## NCU01902 (Glucosamine 6-phosphate N-acetyltransferase) in Neurospora crassa

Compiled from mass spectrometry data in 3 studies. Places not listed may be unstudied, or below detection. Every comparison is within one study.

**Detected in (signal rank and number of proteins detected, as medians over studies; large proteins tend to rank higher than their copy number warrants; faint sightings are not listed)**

- cultured cells: rank 680 of 3200 (2 studies, 530 to 840)
- mycelium: rank 830 of 3600 (1 study)
- conidia: rank 1100 of 3600 (1 study)